Triticum aestivum LOC606337, Large ribosomal subunit protein uL15/eL18 domain-containing protein [A0A3B5ZQE8]

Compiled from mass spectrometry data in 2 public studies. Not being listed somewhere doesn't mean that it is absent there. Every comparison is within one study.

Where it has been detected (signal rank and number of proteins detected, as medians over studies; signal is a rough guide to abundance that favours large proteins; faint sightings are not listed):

root — no. 230 of 6100 (1 study)
sourdough bread (microbial community with Triticum aestivum) — no. 480 of 1800 (1 study)
yeast bread (Triticum aestivum with Saccharomyces cerevisiae) — no. 530 of 1400 (1 study)
wheat flour — no. 850 of 1900 (1 study)